Phosphonate dehydrogenase (ptxD) in Pseudomonas putida [Q88HI1]

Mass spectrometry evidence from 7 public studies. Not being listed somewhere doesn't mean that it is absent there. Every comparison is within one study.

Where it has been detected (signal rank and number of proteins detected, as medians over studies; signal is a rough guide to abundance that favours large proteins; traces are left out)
  cultured cells: #220 of 2100 (7 studies, 51 to 1700)

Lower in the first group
  Pseudomonas putida KT2440 strain HGL0638 cultured in M9 glucose medium; isoprenol vs no isoprenol: 2.8-fold (n=3)
  Pseudomonas putida KT2440 CRISPRi strains engineered for isoprenol production; CRISPRi PP_0368+PP_0437 vs control strain: 2.1-fold (n=3)
  Pseudomonas putida KT2440 CRISPRi strains engineered for isoprenol production; CRISPRi PP_0368+PP_0528+PP_0812 vs control strain: 1.5-fold (n=3)
  Pseudomonas putida KT2440 CRISPRi strains engineered for isoprenol production; CRISPRi PP_0368+PP_0751+PP_0812+PP_0815 vs control strain: 1.8-fold (n=3)
  Pseudomonas putida KT2440 CRISPRi strains engineered for isoprenol production; CRISPRi PP_0368+PP_0812+PP_0813+PP_0815 vs control strain: 1.6-fold (n=3); this study has 14 more such comparisons
  rhamnolipid-producing Pseudomonas putida JAG1 (KT2440 derivative) cells grown in M9 mineral medium; acetate vs glucose as sole carbon source: 80-fold (n=5)